# HEBP1 (Heme-binding protein 1), Homo sapiens (entries 1 to 244 of 979)

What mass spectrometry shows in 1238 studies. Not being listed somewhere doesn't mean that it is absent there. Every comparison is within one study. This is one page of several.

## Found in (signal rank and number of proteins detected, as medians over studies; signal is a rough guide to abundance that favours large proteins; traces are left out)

* jejunal enterocytes; #180 of 6200 (1 study)
* jejunal mucosa; #190 of 6400 (1 study)
* motor cortex; #160 of 3000 (1 study)
* reticulocytes; #120 of 1200 (1 study)
* ocular surface; #190 of 1600 (1 study)
* mammary xenograft tumor (Homo sapiens with Mus musculus); #440 of 8100 (1 study)
* vertebra; #410 of 5700 (1 study)
* bone marrow reticulocytes; #250 of 1700 (1 study)
* intestinal organoid monolayers (Homo sapiens with microbial community); #480 of 6300 (1 study)
* duodenum; #220 of 1300 (2 studies, 150 to 290)
* dermal interstitial fluid; #190 of 900 (1 study)
* LX-2 cells; #540 of 7300 (2 studies, 490 to 600)
* hepatic progenitor cells; #400 of 3400 (1 study)
* pelvis; #520 of 5400 (1 study)
* 451Lu cells; #440 of 4000 (1 study)
* retinal pigment epithelium; #600 of 7100 (1 study)
* hepatocyte-like cells; #420 of 3300 (1 study)
* SGBS preadipocytes; #380 of 2600 (1 study)
* circulating osteoprogenitor cells; #410 of 2900 (1 study)
* MFM223 and MDA-MB-231 cells; #640 of 6900 (1 study)
* leukemic stem/progenitor cells; #680 of 7800 (1 study)
* pericytes (Homo sapiens with Severe acute respiratory syndrome coronavirus 2); #630 of 6500 (1 study)
* ileum; #470 of 3500 (1 study)
* LS1034 cells; #700 of 7900 (1 study)
* substantia nigra; #580 of 4800 (3 studies, 490 to 710)
* mobilized peripheral blood CD34+ cells; #770 of 8300 (1 study)
* microglia; #720 of 7200 (1 study)
* iris; #460 of 2800 (1 study)
* red blood cells; #190 of 490 (7 studies, 79 to 210)
* IMR-90 cells; #770 of 7500 (1 study)
* pericytes (Homo sapiens with Human immunodeficiency virus 1 with Severe acute respiratory syndrome coronavirus 2); #730 of 6500 (1 study)
* BLM cells; #800 of 7700 (1 study)
* MNT-1 cells; #700 of 5800 (2 studies, 560 to 850)
* EBC-1 cells; #680 of 5000 (2 studies, 600 to 750)
* ileal surface epithelium; #310 of 1100 (1 study)
* monocyte-derived macrophages; #640 of 4300 (9 studies, middle half 610 to 880)
* medulla oblongata; #540 of 2900 (1 study)
* liver metastasis; #840 of 7000 (1 study)
* coronary artery smooth muscle cells; #610 of 3600 (2 studies, 470 to 760)
* A2780 cells; #810 of 6100 (4 studies, 690 to 1400)
* hTERT RPE-1 cells; #880 of 7100 (3 studies, 760 to 2100)
* blood; #320 of 950 (3 studies, 140 to 370)
* adrenal gland; #830 of 6300 (3 studies, 660 to 940)
* brain; #720 of 4700 (5 studies, 310 to 1500)
* meningioma; #420 of 1600 (2 studies, 230 to 610)
* synovial fibroblasts; #680 of 4100 (2 studies, 540 to 820)
* lung microvascular endothelial cells; #720 of 4600 (1 study)
* HEK293 Flp-In cells; #990 of 8400 (1 study)
* testicular peritubular cells; #550 of 2600 (2 studies, 420 to 670)
* primary hepatocytes; #790 of 4900 (3 studies, 440 to 880)
* cancer-associated fibroblasts; #920 of 6700 (2 studies, 580 to 1300)
* endothelial colony forming cells; #1000 of 8300 (1 study)
* brainstem; #720 of 4000 (1 study)
* cerebral cortex; #840 of 5500 (5 studies, 640 to 1200)
* lung adenocarcinoma cells; #860 of 5600 (3 studies, 730 to 1600)
* interventricular septum; #840 of 5400 (1 study)
* aortic valve; #710 of 3800 (1 study)
* thyroid gland; #730 of 4000 (3 studies, 640 to 1500)
* gingival fibroblasts (Homo sapiens with Human alphaherpesvirus 1); #840 of 5200 (1 study)
* glomeruli; #730 of 3800 (2 studies, 720 to 740)
* olfactory neuroepithelial cells; #640 of 2900 (1 study)
* THP-1 cells (Homo sapiens with Mycobacterium marinum); #650 of 3100 (1 study)
* iPSC-derived macrophages; #800 of 4500 (4 studies, 410 to 1300)
* mitral valve; #520 of 1900 (2 studies, 460 to 580)
* cholangiocytes; #1000 of 7500 (1 study)
* infrarenal aorta; #580 of 2300 (1 study)
* pericytes; #980 of 6500 (1 study)
* small intestine epithelium; #360 of 890 (1 study)
* pancreatic cancer cells; #1000 of 7000 (2 studies, 470 to 1600)
* bile; #560 of 2000 (2 studies, 420 to 690)
* kidney endothelial cells; #1100 of 8500 (1 study)
* CaOV3 cells; #890 of 5000 (1 study)
* entorhinal cortex; #870 of 4800 (1 study)
* KGN cells; #800 of 4100 (3 studies, 650 to 1200)
* exocrine pancreas; #960 of 5800 (2 studies, 950 to 970)
* dermal lymphatic endothelial cells; #860 of 4600 (1 study)
* liver endothelial cells; #1200 of 8400 (1 study)
* BT-474 cells; #970 of 5800 (4 studies, 580 to 3100)
* HFFF-TERT fibroblasts (Homo sapiens with human cytomegalovirus); #970 of 5800 (1 study)
* intestine; #620 of 2400 (2 studies, 240 to 1000)
* alveoli; #480 of 1400 (1 study)
* subcutaneous adipose tissue; #720 of 3100 (4 studies, 580 to 1500)
* terminal ileum; #500 of 1500 (1 study)
* exocrine pancreas parenchyma; #640 of 2500 (1 study)
* brown adipocytes; #720 of 3100 (1 study)
* MRC-5 cells; #890 of 4700 (2 studies, 540 to 1300)
* H1299 cells; #1100 of 7300 (3 studies, 800 to 2300)
* HEK293A cells; #860 of 4400 (1 study)
* lung endothelial cells; #1200 of 8500 (1 study)
* liver; #890 of 4700 (21 studies, middle half 570 to 1200)
* EA.hy926 cells; #1200 of 7900 (2 studies, 900 to 1400)
* U-87 MG cells; #1100 of 7400 (3 studies, 1100 to 1300)
* SNU-387 cells; #1000 of 6300 (2 studies, 860 to 1200)
* hepatocytes; #790 of 3500 (7 studies, 490 to 1100)
* HK-2 cells (Homo sapiens with Severe acute respiratory syndrome coronavirus 2); #870 of 4300 (1 study)
* hepatocyte spheroids; #750 of 3200 (3 studies, 700 to 1300)
* melanoma; #1100 of 7300 (3 studies, 1000 to 2200)
* cardiac endothelial cells; #1200 of 8400 (1 study)
* cardiac fibroblasts; #850 of 3900 (1 study)
* articular chondrocytes; #1200 of 7200 (1 study)
* jejunal enteroids; #1100 of 6700 (1 study)
* pancreatic β-like cell spheroids; #660 of 2400 (1 study)
* HCA2 fibroblasts; #610 of 2000 (1 study)
* RERF-LC-KJ cells; #780 of 3300 (1 study)
* QH cells; #810 of 3500 (1 study)
* A431 cells; #1100 of 6200 (4 studies, 590 to 3500)
* NCI-H1975 cells; #1200 of 7900 (1 study)
* intestinal epithelial cell monolayers; #1000 of 5500 (1 study)
* CA1 region of hippocampus; #1000 of 5300 (1 study)
* H1792 cells; #750 of 2900 (1 study)
* Caco-2 cells; #980 of 4900 (6 studies, 380 to 1400)
* aortic endothelial cells; #1100 of 6100 (2 studies, 1000 to 1200)
* low-grade serous ovarian carcinoma cell lines; #1000 of 5500 (1 study)
* placenta; #710 of 2500 (1 study)
* cartilage chondrocytes; #790 of 3100 (1 study)
* breast milk; #310 of 460 (1 study)
* iPSC-derived microglia; #980 of 4800 (4 studies, 470 to 2500)
* thyroid; #630 of 1900 (3 studies, 360 to 760)
* surgical drain fluid; #590 of 1700 (1 study)
* pancreatic tumor; #1300 of 7600 (3 studies, 1000 to 1500)
* LPS141 cells; #1200 of 6600 (1 study)
* Huh7 cells; #1200 of 7200 (11 studies, middle half 850 to 1800)
* SK-MEL-28 cells; #1500 of 11000 (1 study)
* telencephalic organoids; #1100 of 5900 (1 study)
* JHOC-5 cells; #1200 of 6900 (2 studies, 1000 to 1400)
* Huh7 xenograft tumor (Homo sapiens with Mus musculus); #970 of 4400 (1 study)
* SQ20B cells; #830 of 3200 (1 study)
* iPSC-derived retinal pigment epithelium; #1300 of 7600 (1 study)
* hippocampus; #950 of 4100 (4 studies, 640 to 1100)
* adrenal medulla; #730 of 2400 (1 study)
* mesenchymal stem cells; #1200 of 6300 (3 studies, 1000 to 1200)
* white matter; #760 of 2600 (5 studies, 510 to 1000)
* BJ-5ta cells; #1200 of 6400 (1 study)
* choroid plexus organoids; #1200 of 6300 (1 study)
* blood outgrowth endothelial cells; #1400 of 8300 (1 study)
* OV81.2 cells; #1300 of 7200 (1 study)
* fibroblasts (Homo sapiens with human cytomegalovirus); #1200 of 6600 (1 study)
* Caki-2 cells; #700 of 2100 (2 studies, 450 to 940)
* cerebellum; #930 of 3700 (5 studies, 550 to 1200)
* vertebral bone marrow; #420 of 760 (1 study)
* NT2-D1 cells; #1100 of 4800 (1 study)
* JSQ-3 cells; #880 of 3300 (1 study)
* pancreatic duct-like organoids; #1100 of 5200 (2 studies, 910 to 1300)
* pancreas; #920 of 3600 (6 studies, 680 to 1800)
* coronary artery endothelial cells; #980 of 3900 (4 studies, 730 to 1400)
* pancreatic stroma; #700 of 2000 (1 study)
* PSN1 cells; #1500 of 8900 (1 study)
* colorectal adenoma; #1100 of 5200 (2 studies, 830 to 1400)
* urinary bladder; #870 of 3100 (2 studies, 430 to 1300)
* high-grade glioma; #1100 of 4600 (1 study)
* AC16 cells (Homo sapiens with Severe acute respiratory syndrome coronavirus 2); #1000 of 4400 (1 study)
* luminal progenitor cells; #1200 of 5800 (1 study)
* prostate cancer organoids; #1300 of 7100 (1 study)
* prostate; #800 of 2500 (3 studies, 770 to 820)
* pancreatic stellate cells; #820 of 2600 (2 studies, 410 to 1200)
* differentiated neurons; #900 of 3200 (1 study)
* CHME3 cells; #980 of 3800 (1 study)
* T24 cells; #1100 of 4400 (4 studies, 870 to 1300)
* meninges; #840 of 2800 (2 studies, 710 to 970)
* neuroepithelial stem cells; #910 of 3200 (1 study)
* synovial membrane; #1300 of 7000 (1 study)
* brain endothelial cells; #1500 of 8500 (1 study)
* dermal fibroblasts; #1200 of 5300 (10 studies, middle half 890 to 1300)
* pelvis bone marrow; #1200 of 5500 (1 study)
* skeletal muscle myotubes; #940 of 3400 (2 studies, 620 to 1300)
* ES-2 cells; #1100 of 4800 (1 study)
* skull; #1100 of 4200 (2 studies, 390 to 1700)
* sonicate fluid; #700 of 1900 (2 studies, 470 to 930)
* teratoma; #950 of 3400 (1 study)
* menstrual blood-derived mesenchymal stem cells; #590 of 1300 (1 study)
* mural thrombus; #690 of 1700 (1 study)
* melanoma tumor; #860 of 2700 (1 study)
* dental pulp stem cells; #1100 of 4400 (1 study)
* lymph node; #740 of 2000 (1 study)
* kidney tubulointerstitium; #1400 of 6800 (1 study)
* VCaP cells; #1300 of 6300 (2 studies, 1100 to 1600)
* colon goblet cells; #1400 of 6800 (1 study)
* bone marrow mesenchymal stromal cells; #1200 of 4800 (2 studies, 780 to 1500)
* AC16 cells; #1400 of 6500 (2 studies, 1200 to 1500)
* trigeminal ganglion; #810 of 2300 (1 study)
* Huh7 cells (Homo sapiens with Severe acute respiratory syndrome coronavirus 2); #1300 of 5900 (2 studies, 510 to 2100)
* SCC61 cells; #980 of 3300 (1 study)
* glomerulus; #730 of 1800 (4 studies, 660 to 920)
* bone marrow mesenchymal progenitor cells; #1000 of 3500 (1 study)
* LS180 cells; #1800 of 11000 (1 study)
* coronary artery; #510 of 880 (1 study)
* NCI-H660 cells; #1700 of 9500 (1 study)
* H1944 cells; #880 of 2700 (1 study)
* tear fluid; #940 of 3000 (5 studies, 630 to 1500)
* bronchoalveolar lavage fluid; #760 of 2000 (3 studies, 700 to 2100)
* oral squamous cell carcinoma; #1200 of 4600 (1 study)
* ovary; #1000 of 3600 (2 studies, 950 to 1100)
* perirhinal cortex; #1200 of 4900 (1 study)
* HGEK-16 gingival keratinocytes (Homo sapiens with Aggregatibacter aphrophilus with Aggregatibacter actinomycetemcomitans); #1000 of 3300 (1 study)
* pancreatic cancer cell lines; #1000 of 3500 (1 study)
* ACHN cells; #1000 of 3400 (1 study)
* A1847 cells; #1200 of 4400 (1 study)
* kidney; #950 of 3000 (7 studies, 660 to 2000)
* SK-MEL-2 cells; #1400 of 6600 (1 study)
* skin mast cells; #950 of 2900 (1 study)
* skin; #1000 of 3400 (9 studies, middle half 910 to 1400)
* anterior lens capsule; #1300 of 5500 (1 study)
* liver spheroids; #1100 of 3700 (2 studies, 880 to 1300)
* transplanted colon organoids; #1200 of 4700 (1 study)
* adipocytes; #1100 of 3700 (2 studies, 1000 to 1100)
* HUVEC; #1400 of 6300 (6 studies, 800 to 2600)
* femoral artery; #1100 of 3600 (1 study)
* bone marrow; #1100 of 3800 (2 studies, 1000 to 1100)
* lung; #1000 of 3200 (10 studies, middle half 820 to 1400)
* head and neck squamous cell carcinoma tumor; #1700 of 9200 (1 study)
* MIA PaCa-2 cells; #1300 of 5200 (11 studies, middle half 980 to 1700)
* HFF-1 cells; #1200 of 4700 (4 studies, 500 to 1700)
* K029A cells; #1400 of 6600 (1 study)
* left ventricle; #1300 of 5000 (5 studies, 620 to 1400)
* epithelium overlying fibroblastic foci; #900 of 2500 (1 study)
* SaOS-2 cells; #1300 of 5400 (2 studies, 1200 to 1500)
* NT2 cells; #1400 of 6100 (2 studies, 1300 to 1500)
* HFFF-TERT fibroblasts; #1500 of 6900 (2 studies, 1300 to 1600)
* carotid artery; #840 of 2200 (1 study)
* frontal cortex; #1100 of 3700 (5 studies, 680 to 2300)
* MRC-5 cells (Homo sapiens with Simian adenovirus Y25 with Severe acute respiratory syndrome coronavirus 2); #1400 of 5900 (1 study)
* HGEK-16 gingival keratinocytes (Homo sapiens with Aggregatibacter aphrophilus); #1000 of 3300 (1 study)
* kidney tubular epithelial cells; #1700 of 9200 (1 study)
* thrombus; #770 of 1800 (2 studies, 620 to 910)
* heart left ventricle; #1200 of 4300 (4 studies, 870 to 1800)
* amnion; #840 of 2100 (1 study)
* oral squamous cell carcinoma tissue; #750 of 1700 (1 study)
* medulloblastoma tumor; #1700 of 8300 (1 study)
* meibomian gland carcinoma cells; #1100 of 3800 (1 study)
* OV231 cells; #1600 of 7200 (1 study)
* IGROV1 cells; #1300 of 5200 (1 study)
* HCC1937 cells; #1200 of 4100 (1 study)
* Ewing sarcoma cells; #1600 of 7300 (1 study)
* H292 cells; #760 of 1700 (1 study)
* temporal lobe; #1100 of 3800 (1 study)
* HGEK-16 gingival keratinocytes (Homo sapiens with Aggregatibacter actinomycetemcomitans); #1100 of 3300 (1 study)
* kidney organoids; #1200 of 3800 (2 studies, 1000 to 1300)
* MDA-MB-231 cells; #1200 of 4500 (35 studies, middle half 910 to 1600)
* adipose tissue mast cells; #1000 of 3000 (1 study)
* anus; #940 of 2600 (1 study)
* medulloblastoma; #1600 of 7700 (2 studies)
* kidney cortex; #1300 of 4600 (2 studies, 930 to 1600)
* A431/CCKBR cells; #1100 of 3500 (1 study)
* MDA-MB-415 cells; #1200 of 4000 (1 study)